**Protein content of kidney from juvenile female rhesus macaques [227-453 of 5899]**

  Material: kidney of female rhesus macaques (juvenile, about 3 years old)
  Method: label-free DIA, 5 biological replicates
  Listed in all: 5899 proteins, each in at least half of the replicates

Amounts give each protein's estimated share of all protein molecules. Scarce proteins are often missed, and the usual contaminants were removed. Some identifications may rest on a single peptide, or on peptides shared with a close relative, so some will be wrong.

227. F6WIE8; 0.071%
228. PDIA3, Protein disulfide-isomerase [F6W4X0]; 0.071%
229. DDAH1, Dimethylarginine dimethylaminohydrolase 1 [F7HB67]; 0.07%
230. AHCY, Adenosylhomocysteinase [H9ES33]; 0.07%
231. YWHAB, 14-3-3 protein beta/alpha [F6XFG9]; 0.07%
232. LOC711690, Prostaglandin reductase 1 [F7ENP9]; 0.07%
233. FABP3, Fatty acid binding protein 3 [G7MI71]; 0.07%
234. RAB33B, small monomeric GTPase [F6PJJ4]; 0.069%
235. ACADVL, Very long-chain specific acyl-CoA dehydrogenase, mitochondrial [F7D0X4]; 0.069%
236. EGK_16626, Dimethylglycine dehydrogenase, mitochondrial [G7MUU4]; 0.069%
237. F6SYJ3; 0.068%
238. LUM, Lumican [F6PRP0]; 0.067%
239. EGK_17154, Sidoreflexin [G7MU07]; 0.067%
240. CLTC, Clathrin heavy chain [F7B8E8]; 0.067%
241. SPTBN1, Spectrin beta chain [I0FIZ4]; 0.067%
242. EGK_01256, 26S proteasome non-ATPase regulatory subunit 4 [G7MDK1]; 0.066%
243. HPD, 4-hydroxyphenylpyruvate dioxygenase [F7GF23]; 0.066%
244. NDUFV1, NADH dehydrogenase [ubiquinone] flavoprotein 1, mitochondrial [G7NBW8]; 0.066%
245. CNDP1, Cytosolic non-specific dipeptidase [F7EW08]; 0.066%
246. HSD17B4, Peroxisomal multifunctional enzyme type 2 [H9Z8E0]; 0.066%
247. PCBP1, Poly(rC)-binding protein 1 [G7NA92]; 0.065%
248. EGK_13188, Protein KNP-I [G7MMH7]; 0.065%
249. SLC25A1, Tricarboxylate transport protein, mitochondrial [A0A1D5RH47]; 0.065%
250. ALDH1L1, 10-formyltetrahydrofolate dehydrogenase [A0A1D5QNH6]; 0.065%
251. BDH1, D-beta-hydroxybutyrate dehydrogenase, mitochondrial [G7MKG3]; 0.064%
252. A0A1D5R9W7; 0.064%
253. SLC25A4, ADP/ATP translocase [F6QA37]; 0.064%
254. EGK_07808, IF rod domain-containing protein [G7NGD7]; 0.063%
255. H9H2N4; 0.063%
256. PHGDH, D-3-phosphoglycerate dehydrogenase [F7DRL6]; 0.062%
257. A0A1D5R3V0; 0.062%
258. SLC25A6, ADP/ATP translocase [H9EM10]; 0.061%
259. F7EVM9; 0.061%
260. PGAM1, Phosphoglycerate mutase [F7GGM3]; 0.061%
261. ABHD14B, Putative protein-lysine deacylase ABHD14B [F7CU68]; 0.061%
262. ANXA6, Annexin [F7H1Y6]; 0.061%
263. NIPSNAP1, Nipsnap homolog 1 [H9G114]; 0.06%
264. EGK_12868, Cadherin-16 [G7NQ36]; 0.06%
265. A0A1D5QFN7; 0.06%
266. ACTN4, Actinin alpha 4 [A0A1D5QZ63]; 0.06%
267. LOC106999361, Dehydrogenase/reductase (SDR family) member 4 [F7HT02]; 0.06%
268. VDAC3, Non-selective voltage-gated ion channel VDAC3 [H9EMH4]; 0.06%
269. EGK_13158, Collagen alpha-1(VI) chain [G7MMF4]; 0.059%
270. ATP5E, ATP synthase F1 subunit epsilon [Q6VEU4]; 0.059%
271. MPST, Sulfurtransferase [F7EJT9]; 0.059%
272. VIL1, Villin-1 [F7CQ79]; 0.059%
273. ALDH7A1, Alpha-aminoadipic semialdehyde dehydrogenase [F6VT89]; 0.059%
274. NEFH, Uncharacterized protein [F7G5S6]; 0.058%
275. HIBADH, 3-hydroxyisobutyrate dehydrogenase [F6W2R9]; 0.057%
276. HSPA1B, Heat shock 70 kDa protein 1A/1B [G7MRK7]; 0.057%
277. UQCRQ, Cytochrome b-c1 complex subunit 8 [F6RLW7]; 0.057%
278. F7G580; 0.057%
279. ST13, ST13 Hsp70 interacting protein [F6T7N7]; 0.057%
280. ACAD11, Acyl-CoA dehydrogenase family member 11 [F7DF58]; 0.057%
281. COL4A2, Collagen type IV alpha 2 chain [F6X897]; 0.057%
282. UGT1A1, UDP-glucuronosyltransferase [F7GW20]; 0.057%
283. ALDH1L2, 10-formyltetrahydrofolate dehydrogenase [F6W9P8]; 0.056%
284. UGT2B33, UDP-glucuronosyltransferase 2B33 [Q9GLD9]; 0.055%
285. DBI, Acyl-CoA-binding protein [A0A1D5QD17]; 0.055%
286. SLC4A4, Anion exchange protein [A0A1D5Q8A1]; 0.055%
287. EPHX1, Epoxide hydrolase [F6XTA5]; 0.055%
288. ASPA, Aspartoacylase [F7DR53]; 0.055%
289. RPS27A, Ubiquitin-ribosomal protein eS31 fusion protein [F6Q836]; 0.055%
290. HAO2, (S)-2-hydroxy-acid oxidase [F6VXK2]; 0.054%
291. MTHFD1, C-1-tetrahydrofolate synthase, cytoplasmic [F7BMX8]; 0.054%
292. A0A1D5QEI2; 0.054%
293. HAAO, 3-hydroxyanthranilate 3,4-dioxygenase [H9EX23]; 0.054%
294. NDUFB10, NADH dehydrogenase [ubiquinone] 1 beta subcomplex subunit 10 [H9FUT7]; 0.054%
295. PCCB, Propionyl-CoA carboxylase beta chain, mitochondrial [F7DJ09]; 0.054%
296. TAGLN, Transgelin [F6WXC6]; 0.054%
297. HNRNPD, Heterogeneous nuclear ribonucleoprotein D0 [F7APH2]; 0.053%
298. F6T0Z6; 0.053%
299. THEM4, Acyl-coenzyme A thioesterase THEM4 [F7CSA1]; 0.053%
300. FH, Fumarate hydratase, mitochondrial [F6VWV9]; 0.053%
301. EGK_06591, Alpha-aminoadipic semialdehyde dehydrogenase [G7NE48]; 0.052%
302. RAN, GTP-binding nuclear protein Ran [A0A1D5Q7K4]; 0.052%
303. TXNDC17, Thioredoxin domain-containing protein 17 [A0A1D5RCZ3]; 0.052%
304. FLNA, Filamin-A isoform 2 [H9FRS8]; 0.052%
305. DAB2, DAB adaptor protein 2 [G7MV49]; 0.052%
306. PRKDC, DNA-dependent protein kinase catalytic subunit [F6SP41]; 0.052%
307. A0A1D5QQZ2; 0.051%
308. TTR, Transthyretin [A0A1D5QXZ0]; 0.051%
309. GPX1, Glutathione peroxidase [F7GVP7]; 0.051%
310. SHMT2, Serine hydroxymethyltransferase [A0A1D5RKP0]; 0.051%
311. EPHX2, Bifunctional epoxide hydrolase 2 [H9FR42]; 0.051%
312. ENO1, phosphopyruvate hydratase [I0FL72]; 0.051%
313. ADH5, S-(hydroxymethyl)glutathione dehydrogenase [A0A1D5Q1R6]; 0.05%
314. ATP6V1A, V-type proton ATPase catalytic subunit A [F7HT50]; 0.05%
315. FANCI, FA complementation group I [F6VGH7]; 0.05%
316. CTSZ, Cathepsin Z [G7N4B3]; 0.05%
317. HNRNPK, Heterogeneous nuclear ribonucleoprotein K [F6VJH6]; 0.05%
318. GSS, Glutathione synthetase [F7EMC7]; 0.05%
319. ATP5F1, ATP synthase subunit b [H9FVK2]; 0.05%
320. CLIC4, Chloride intracellular channel protein [F6PP70]; 0.05%
321. AK3, Adenylate kinase 3 [F7H3S6]; 0.049%
322. GPI, Glucose-6-phosphate isomerase [F6TLQ6]; 0.049%
323. SDHB, Succinate dehydrogenase [ubiquinone] iron-sulfur subunit, mitochondrial [A0A1D5QLV3]; 0.049%
324. BLVRB, Flavin reductase (NADPH) [G7NLH4]; 0.048%
325. AKR1B1, aldose reductase [G7MME8]; 0.048%
326. SPTAN1, Spectrin alpha chain, non-erythrocytic 1 [F7HLQ1]; 0.048%
327. IVD, Isovaleryl-CoA dehydrogenase, mitochondrial [A0A1D5QP50]; 0.048%
328. H9Z620; 0.048%
329. ACO1, Cytoplasmic aconitate hydratase [F7HA06]; 0.048%
330. A0A1D5QQ28; 0.047%
331. PBLD, Phenazine biosynthesis-like domain-containing protein [A0A1D5R8Z0]; 0.047%
332. PCCA, Propionyl-CoA carboxylase alpha chain, mitochondrial [G7NJJ6]; 0.047%
333. A0A1D5R907; 0.046%
334. S100A6, Protein S100 [F7DI51]; 0.046%
335. H9H2V9, Ig-like domain-containing protein; 0.046%
336. COL18A1, Collagen alpha-1(XVIII) chain isoform 2 [I0FVB6]; 0.046%
337. ALDH1B1, aldehyde dehydrogenase (NAD(+)) [F7H5N9]; 0.046%
338. MYL12A, Myosin light chain 12B [F6RFU8]; 0.045%
339. GLRX, Glutaredoxin-1 [F7GJV9]; 0.045%
340. RAC1, small monomeric GTPase [H9ZBW3]; 0.045%
341. EEF2, Elongation factor 2 [A0A1D5QQX5]; 0.044%
342. KRT18, Keratin 18 [F6VBK4]; 0.044%
343. HSPA5, Endoplasmic reticulum chaperone BIP [F7C3R1]; 0.044%
344. F7HHW0; 0.044%
345. GSTM1, Glutathione S-transferase [H9Z843]; 0.044%
346. HNRNPH1, Heteroous nuclear ribonucleoprotein H1 [F7G3L4]; 0.043%
347. GM2A, Ganglioside GM2 activator [A0A1D5RJB7]; 0.043%
348. GOT1, Aspartate aminotransferase [H9EVG6]; 0.043%
349. G7MJ16; 0.043%
350. TALDO1, Transaldolase [F6QDW4]; 0.043%
351. ATP5PD, ATP synthase peripheral stalk subunit d [F6PTT2]; 0.043%
352. NDUFS5, NADH dehydrogenase [ubiquinone] iron-sulfur protein 5 [H9FMQ9]; 0.042%
353. BPHL, Biphenyl hydrolase like [F6THD9]; 0.042%
354. A0A1D5RED3; 0.042%
355. EGK_12957, Peptidase S1 domain-containing protein [G7NQN4]; 0.042%
356. OAT, Ornithine aminotransferase [F7BGE6]; 0.042%
357. EGK_10517, Cytochrome c oxidase subunit 7A1, mitochondrial [G7NMT6]; 0.042%
358. F6RUW5; 0.041%
359. SPR, Sepiapterin reductase [F6YUE9]; 0.041%
360. DPYS, Dihydropyrimidinase [F7FXK5]; 0.041%
361. F6WB73; 0.041%
362. F7HS59, Uncharacterized protein; 0.04%
363. GBA3, Cytosolic beta-glucosidase [F7GB62]; 0.04%
364. ATP5I, ATP synthase F(0) complex subunit e, mitochondrial [H9FVS9]; 0.04%
365. AUH, AU RNA binding methylglutaconyl-CoA hydratase [F7APJ9]; 0.04%
366. ATP5MF, Pentatricopeptide repeat-containing protein 1, mitochondrial [A0A1D5Q3R2]; 0.039%
367. GLO1, Lactoylglutathione lyase [F7GRZ9]; 0.039%
368. RAB35, Ras-related protein Rab-35 [H9EPF1]; 0.039%
369. CYC1, Cytochrome c1, heme protein, mitochondrial [F7DMP6]; 0.039%
370. A0A1D5QAJ7; 0.039%
371. SLC25A13, Electrogenic aspartate/glutamate antiporter SLC25A13, mitochondrial [A0A1D5QP46]; 0.039%
372. NDUFA13, NADH dehydrogenase [ubiquinone] 1 alpha subcomplex subunit 13 [I0FJX5]; 0.038%
373. CLIC1, Chloride intracellular channel protein [H9EMZ8]; 0.038%
374. EGK_17229, Calnexin [G7MUJ0]; 0.038%
375. A0A1D5QYW6; 0.038%
376. NDUFA2, NADH dehydrogenase [ubiquinone] 1 alpha subcomplex subunit 2 [H9EV74]; 0.038%
377. A0A1D5QN55; 0.038%
378. SYPL1, Synaptophysin like 1 [F7B9I1]; 0.037%
379. IFITM10, Cathepsin D [F7H7Y3]; 0.037%
380. DPP4, Dipeptidyl peptidase 4 [A0A075TEP6]; 0.037%
381. SCLY, Selenocysteine lyase [F6X1J2]; 0.036%
382. ABAT, 4-aminobutyrate aminotransferase [A0A1D5QSB1]; 0.036%
383. GALK1, Galactokinase [F7DF76]; 0.036%
384. COG5, Conserved oligomeric Golgi complex subunit 5 [F6Q4U6]; 0.036%
385. C1QBP, Complement component 1 Q subcomponent-binding protein, mitochondrial [F7HPK9]; 0.036%
386. EGK_14775, (3R)-3-hydroxyacyl-CoA dehydrogenase [G7MRP4]; 0.036%
387. LOC693438, 60 kDa heat shock protein, mitochondrial [F7EKM6]; 0.036%
388. RHOA, Ras homolog family member A [G7MIM5]; 0.036%
389. F6QDA6; 0.036%
390. PLS3, Plastin-3 [H9ZA70]; 0.035%
391. CCT3, T-complex protein 1 subunit gamma [G7MDZ6]; 0.035%
392. EGK_06285, Mitochondrial carrier homolog 2 [G7NDF0]; 0.035%
393. TUBB2B, Tubulin beta chain [I0FPV7]; 0.035%
394. DLAT, Acetyltransferase component of pyruvate dehydrogenase complex [F6WRQ8]; 0.035%
395. PTMS, Parathymosin [A0A1D5R9J3]; 0.035%
396. C14H11orf91, CD59 glycoprotein [A0A1D5RK97]; 0.035%
397. A0A1D5QFW0; 0.035%
398. ACOT13, Acyl-coenzyme A thioesterase 13 [F6PMY5]; 0.034%
399. PSAT1, Phosphoserine aminotransferase [F7H2J8]; 0.034%
400. SLC5A12, Solute carrier family 5 member 12 [F6VNA9]; 0.034%
401. SLC25A12, Calcium-binding mitochondrial carrier protein Aralar1 [F7F2U3]; 0.034%
402. EGK_10043, small monomeric GTPase [G7NNA4]; 0.034%
403. DDX17, RNA helicase [F6R2W4]; 0.034%
404. F7DWN8, Isochorismatase domain containing 2; 0.034%
405. OXCT1, Succinyl-CoA:3-ketoacid-coenzyme A transferase [F7GQS5]; 0.033%
406. H9FVN2; 0.033%
407. ERP29, Endoplasmic reticulum resident protein 29 [F6QVU7]; 0.033%
408. EIF4A2, RNA helicase [F6SFF8]; 0.033%
409. EGK_16176, Fibrinogen alpha chain [G7MS63]; 0.033%
410. F7D7L3, Ig-like domain-containing protein; 0.033%
411. UBA1, Ubiquitin-like modifier-activating enzyme 1 [G7NT38]; 0.033%
412. SUCLA2, Succinate--CoA ligase [ADP-forming] subunit beta, mitochondrial [H9EWH0]; 0.033%
413. F6YW79; 0.033%
414. F7EJW4, NADH dehydrogenase [ubiquinone] iron-sulfur protein 5; 0.033%
415. NDUFA10, NADH dehydrogenase [ubiquinone] 1 alpha subcomplex subunit 10, mitochondrial [A0A1D5QYX5]; 0.033%
416. CAPZA2, F-actin-capping protein subunit alpha [A0A1D5QIL8]; 0.032%
417. COL4A5, Collagen type IV alpha 5 chain [A0A1D5QHT1]; 0.032%
418. EGK_03076, Xaa-Pro aminopeptidase 3 [G7N3X9]; 0.032%
419. PCBD1, Pterin-4-alpha-carbinolamine dehydratase [A0A1D5RCE3]; 0.032%
420. F7GWL3, Adenylate kinase active site lid domain-containing protein; 0.032%
421. A0A1D5R3A7; 0.032%
422. SORD, Sorbitol dehydrogenase [F6XVN0]; 0.032%
423. CCT8, T-complex protein 1 subunit theta [G7MN53]; 0.032%
424. HACD2, Very-long-chain (3R)-3-hydroxyacyl-CoA dehydratase [F6W0A4]; 0.032%, seen in 3 of 5
425. A0A1D5QR26; 0.032%
426. EGK_03165, Tetratricopeptide repeat protein 38 [G7N4C6]; 0.032%
427. LOC708660, Ubiquinol-cytochrome c reductase hinge protein [F6Z424]; 0.032%
428. QDPR, Dihydropteridine reductase [F6TQR0]; 0.032%
429. F7G702; 0.032%
430. A0A1D5QF29; 0.031%
431. HMGCL, Hydroxymethylglutaryl-CoA lyase, mitochondrial [H9Z8B6]; 0.031%
432. LOC106996346, Small ribosomal subunit protein uS2 [F6U6B5]; 0.031%
433. TPM4, Tropomyosin 4 [A0A1D5QPF6]; 0.031%
434. UBE2N, E2 ubiquitin-conjugating enzyme [A0A1D5QUF9]; 0.031%
435. EGK_02860, Ig-like domain-containing protein [G7N3E4]; 0.031%
436. LOC720791, Ribonuclease inhibitor [F7CA88]; 0.031%
437. USMG5, Up-regulated during skeletal muscle growth protein 5 [F7FIY7]; 0.031%
438. MYH9, Myosin-9 [H9YUC5]; 0.03%
439. EEF1B2, Elongation factor 1-beta [I0FGN5]; 0.03%
440. EGK_19911, Retinol-binding protein 4 [G7N2L0]; 0.03%
441. A0A1D5QF15, T cell receptor alpha variable 12-3; 0.03%
442. MGST3, Glutathione S-transferase 3, mitochondrial [F7B1G5]; 0.03%
443. ATP6V0D1, V-type proton ATPase subunit [A0A1D5RDE4]; 0.03%
444. RPL12, Large ribosomal subunit protein uL11 [F7AD35]; 0.03%
445. NDUFA9, NADH dehydrogenase [ubiquinone] 1 alpha subcomplex subunit 9, mitochondrial [F7H7P1]; 0.03%
446. AK9, Adenylate kinase 9 [A0A1D5R112]; 0.03%
447. EGK_15841, UDP-glucuronosyltransferase [G7MT74]; 0.029%
448. ATP5PF, ATP synthase peripheral stalk subunit F6, mitochondrial [A0A1D5QZG5]; 0.029%
449. EGK_07584, Transitional endoplasmic reticulum ATPase [G7NFE9]; 0.029%
450. EGK_16177, Fibrinogen gamma chain [F6UYY8]; 0.029%
451. VCL, Vinculin [F7F2A5]; 0.029%
452. EGK_09812, Basigin [G7NKX1]; 0.029%
453. DGKA, Diacylglycerol kinase [F6ZHF9]; 0.029%, seen in 3 of 5